## Rattus norvegicus Mvd Diphosphomevalonate decarboxylase

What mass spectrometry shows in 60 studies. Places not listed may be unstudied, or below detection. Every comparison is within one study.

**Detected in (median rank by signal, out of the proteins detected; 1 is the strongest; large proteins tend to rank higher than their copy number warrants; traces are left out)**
- cultured neuronal cells | no. 310 of 6300 (1 study)
- trigeminal ganglion | no. 480 of 4800 (1 study)
- INS-1 832/13 cells | no. 600 of 3200 (1 study)
- INS-1E cells | no. 890 of 6300 (2 studies, 580 to 1200)
- cortical neurons | no. 810 of 3300 (2 studies, 180 to 1400)
- PC12 cells | no. 960 of 3600 (3 studies, 220 to 1000)
- oligodendrocyte precursor cells | no. 960 of 3400 (1 study)
- C6 cells | no. 630 of 1300 (1 study)
- astrocytes | no. 1100 of 3700 (1 study)
- NR8383 cells | no. 1100 of 3700 (2 studies, 850 to 1400)
- primitive heart tube | no. 1600 of 7100 (1 study)
- spinal cord | no. 1400 of 5500 (4 studies, 580 to 4000)
- cardiac fibroblasts | no. 1000 of 2800 (1 study)
- heart primordium | no. 1700 of 7200 (1 study)
- liver | no. 1300 of 3400 (11 studies, middle half 1000 to 1600)
- cerebellar white matter | no. 1600 of 4900 (1 study)
- INS-1 cells | no. 1600 of 5000 (1 study)
- primary hepatocytes | no. 1100 of 2200 (1 study)
- NR8383 macrophages | no. 900 of 1300 (1 study)
- testis | no. 1500 of 3100 (3 studies, 1500 to 1600)
- kidney | no. 2500 of 7300 (3 studies, 2400 to 5300)
- brain | no. 1700 of 3200 (3 studies, 1500 to 4100)
- nucleus accumbens | no. 2400 of 5900 (2 studies, 1900 to 2800)
- medial prefrontal cortex | no. 2100 of 4500 (1 study)
- cerebellum molecular layer | no. 2400 of 5100 (1 study)
- hippocampus | no. 2500 of 5200 (6 studies, 1900 to 4100)
- prostate | no. 2200 of 3900 (1 study)
- lateral septum | no. 2300 of 3800 (1 study)
- frontal cortex | no. 3000 of 5800 (2 studies, 2100 to 4000)
- submandibular gland | no. 2900 of 4700 (1 study)
- cardiomyocytes | no. 2800 of 4000 (3 studies, 1100 to 2800)
- neurointermediate lobe of pituitary | no. 3800 of 7400 (2 studies, 3100 to 4600)
- bone marrow mesenchymal stromal cells | no. 3900 of 7300 (1 study)
- lung | no. 4200 of 7600 (2 studies, 2900 to 5400)
- kidney tubules | no. 4000 of 5900 (1 study)

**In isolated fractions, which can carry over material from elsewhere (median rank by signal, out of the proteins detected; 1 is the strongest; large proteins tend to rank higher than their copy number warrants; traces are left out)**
- INS-1E cells, cytoplasm | no. 630 of 6800 (1 study)
- PC12 cells, culture medium | no. 360 of 1600 (2 studies, 270 to 460)
- cultured neuronal cells, culture medium | no. 490 of 2900 (1 study)

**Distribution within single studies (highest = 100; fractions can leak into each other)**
- testis 100, kidney 50, skeletal muscle 38, lung 35
- fractions of INS-1E cells: cytoplasm 100, whole 33, nucleus 1, membranes 1

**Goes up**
- high-dose disulfiram vs control diet [liver of adult male Sprague-Dawley rats fed a standard diet]: 1.5x (n=8)
- 24 h after oleic acid vs before treatment [lung tissue of rats]: 1.7x (n=3)

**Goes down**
- spontaneously hypertensive vs Wistar Kyoto rats, both 30 weeks old [frontal cortex of 30-week-old rats]: 1.9x (n=4)
- spontaneously hypertensive vs Wistar Kyoto rats, both 40 weeks old [frontal cortex of 40-week-old rats]: 2x (n=4)
- ZSF1 obese HFpEF vs WKY control [liver of rats]: 1.7x (n=5)
- 3D spheroid culture vs 2D monolayer culture [primary cells from DMBA-induced mammary tumours of female Wistar rats, expanded in culture]: 2.1x (n=5)

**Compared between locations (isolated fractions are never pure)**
- cytoplasm vs total lysate [Rattus norvegicus INS-1E cells]: 2.1x higher (n=3)
- membrane fraction vs total lysate [Rattus norvegicus INS-1E cells]: 39x lower (n=3)
- nucleus vs total lysate [Rattus norvegicus INS-1E cells]: 25x lower (n=3)
- kidney vs liver [Rattus norvegicus]: quantified only in liver (n=3)
- lung vs kidney [Rattus norvegicus]: 1.5x lower (n=4)
- testis vs liver, both fresh frozen [Rattus norvegicus]: 2.9x lower (n=4)
- testis vs kidney [Rattus norvegicus]: 2x higher (n=4)